== TUBB4A Tubulin beta chain, Macaca mulatta [A0A1D5QPK0] ==

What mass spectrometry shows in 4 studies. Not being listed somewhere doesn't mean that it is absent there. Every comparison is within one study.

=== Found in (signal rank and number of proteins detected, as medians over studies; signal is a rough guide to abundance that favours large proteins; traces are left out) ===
entorhinal cortex — no. 10 of 1300 (1 study)
supramarginal gyrus — no. 27 of 6200 (1 study)
primary visual cortex — no. 14 of 1200 (1 study)
dorsolateral prefrontal cortex — no. 14 of 1100 (1 study)
hippocampus — no. 33 of 5800 (1 study)
hypothalamus — no. 40 of 6100 (1 study)
frontal pole — no. 43 of 6000 (1 study)
superior temporal gyrus — no. 57 of 6000 (1 study)
cecum — no. 88 of 6500 (1 study)
adrenal gland — no. 730 of 7100 (1 study)
thymus — no. 1400 of 6800 (1 study)
seminal plasma — no. 770 of 1600 (1 study)
carotid artery — no. 1300 of 4500 (1 study)
spleen — no. 2200 of 6400 (1 study)
stomach — no. 3300 of 6600 (1 study)
ovary — no. 3100 of 4400 (1 study)
duodenum — no. 3800 of 5900 (1 study)
pituitary gland — no. 4400 of 7200 (1 study)

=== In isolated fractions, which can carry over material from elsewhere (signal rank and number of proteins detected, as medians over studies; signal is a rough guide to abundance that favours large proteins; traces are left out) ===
prefrontal cortex, heat-stable fraction — no. 99 of 1200 (1 study)